# N-Acetyldopamine

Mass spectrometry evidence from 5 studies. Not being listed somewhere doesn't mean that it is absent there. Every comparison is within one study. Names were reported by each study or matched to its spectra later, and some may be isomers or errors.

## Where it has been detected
blood serum (Homo sapiens)  1 study
peripheral blood mononuclear cells (Homo sapiens)  1 study
tumor-associated myeloid cells (Homo sapiens)  1 study
cerebral cortex (Mus musculus)  1 study
tumor-associated myeloid cells (Mus musculus)  1 study
feces (microbial community with Mus musculus)  1 study